**PSMD11 – 26S proteasome non-ATPase regulatory subunit 11, Equus caballus**

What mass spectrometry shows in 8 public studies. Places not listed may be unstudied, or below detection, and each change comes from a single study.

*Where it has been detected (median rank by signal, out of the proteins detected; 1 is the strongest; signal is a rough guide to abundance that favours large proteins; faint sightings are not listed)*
  right ventricle [no. 540 of 4600 (1 study)]
  myofibroblasts [no. 480 of 3200 (1 study)]
  right atrium [no. 640 of 3900 (2 studies, 490 to 780)]
  left ventricle [no. 680 of 3600 (2 studies, 570 to 800)]
  left atrium [no. 680 of 3100 (3 studies, 620 to 730)]
  seminal plasma [no. 300 of 550 (1 study)]
  articular cartilage [no. 740 of 3000 (1 study)]
  superficial digital flexor tendon [no. 1700 of 4600 (1 study)]
  deep digital flexor tendon [no. 1600 of 3900 (1 study)]
  common digital extensor tendon [no. 1600 of 3800 (1 study)]
  endometrium [no. 1200 of 2000 (1 study)]